Germinal center-associated signaling and motility protein (GCSAM) in Homo sapiens [Q8N6F7]

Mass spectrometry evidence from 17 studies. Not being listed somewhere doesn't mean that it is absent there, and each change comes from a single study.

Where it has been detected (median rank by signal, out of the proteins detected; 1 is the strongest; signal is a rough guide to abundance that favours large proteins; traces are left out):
• HPB-ALL cells	#1200 of 3200 (1 study)
• B-ALL cells	#1000 of 1800 (1 study)
• Ramos cells	#2500 of 6600 (3 studies, 2000 to 3600)
• HMy2.C1R cells	#3100 of 7700 (1 study)
• MM.1S cells	#3000 of 5400 (2 studies, 2400 to 3500)

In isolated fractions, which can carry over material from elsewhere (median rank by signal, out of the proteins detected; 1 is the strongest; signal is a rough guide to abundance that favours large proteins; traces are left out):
• P493-6 cells, membranes	#570 of 2700 (1 study)

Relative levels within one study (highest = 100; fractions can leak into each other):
• COG-LL-356h cells 100, HPB-ALL cells 96, NALL-1 cells 91, KOPN-8 cells 87, down to A3 cells 28

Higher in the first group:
• EBV infection (4 days) vs uninfected — primary B cells isolated from human peripheral blood and cultured — 2.6-fold (n=3)
• EBV infection (7 days) vs uninfected — primary B cells isolated from human peripheral blood and cultured — 2.7-fold (n=3)
• EBV infection (14 days) vs uninfected — primary B cells isolated from human peripheral blood and cultured — 2.3-fold (n=3)
• DOT1L inhibitor plus EZH2 inhibitor vs DMSO — human OCI-Ly8 diffuse large B cell lymphoma cells — 1.6-fold (n=4)
• ZNF217 knockout vs wild type — human RC-K8 lymphoma cell clones — 1.9-fold (n=4)

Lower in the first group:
• dexamethasone plus spironolactone 10 µM vs dexamethasone alone — human MM1.S multiple myeloma cells — 2.1-fold (n=4)
• 100 nM IMP1088 for 18 h vs DMSO — membrane proteins enriched by Triton X-114 phase separation from human P493-6 cells — 4.6-fold (n=4)

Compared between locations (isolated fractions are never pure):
• membrane/organelle fraction vs cytosol, resting cells — Homo sapiens CD4+ T cells — 2.5-fold higher (n=3)

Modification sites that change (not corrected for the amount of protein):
• S102 phosphorylation (Q8N6F7): 30 min anti-IgM stimulation vs unstimulated, both with DMSO solvent — human BL-2 Burkitt lymphoma cells — 1.4-fold higher (n=2)
• S157 phosphorylation (Q8N6F7): 30 min anti-IgM stimulation vs unstimulated, both with DMSO solvent — human BL-2 Burkitt lymphoma cells — 1.5-fold higher (n=2)
• S158 phosphorylation (Q8N6F7): 30 min anti-IgM stimulation vs unstimulated, both with DMSO solvent — human BL-2 Burkitt lymphoma cells — 1.6-fold higher (n=2)
• S60 phosphorylation (Q8N6F7): 30 min anti-IgM stimulation vs unstimulated, both with DMSO solvent — human BL-2 Burkitt lymphoma cells — 3.1-fold higher (n=2)
• S99 phosphorylation (Q8N6F7): 30 min anti-IgM stimulation vs unstimulated, both with DMSO solvent — human BL-2 Burkitt lymphoma cells — 1.5-fold higher (n=2)
• S99 phosphorylation (Q8N6F7): additional 10% serum (10 min) vs untreated — human SU-DHL-4 cells — 20-fold higher (n=4)
• Y106 phosphorylation (Q8N6F7): 30 min anti-IgM stimulation vs unstimulated, both with DMSO solvent — human BL-2 Burkitt lymphoma cells — 1.8-fold higher (n=2)
• Y107 phosphorylation (Q8N6F7): 30 min anti-IgM stimulation vs unstimulated, both with DMSO solvent — human BL-2 Burkitt lymphoma cells — 1.5-fold higher (n=2)
• Y107 tyrosine phosphorylation (Q8N6F7): CSK inhibitor (15 min) vs DMSO — human HBL1 B-cell lymphoma cells — 2.4-fold higher (n=3)
• Y107 tyrosine phosphorylation (Q8N6F7): CSK inhibitor (120 min) vs DMSO — human HBL1 B-cell lymphoma cells — 1.6-fold higher (n=3)
• Y148 tyrosine phosphorylation (Q8N6F7): CSK inhibitor (120 min) vs DMSO — human DOHH2 B-cell lymphoma cells — 1.8-fold lower (n=3)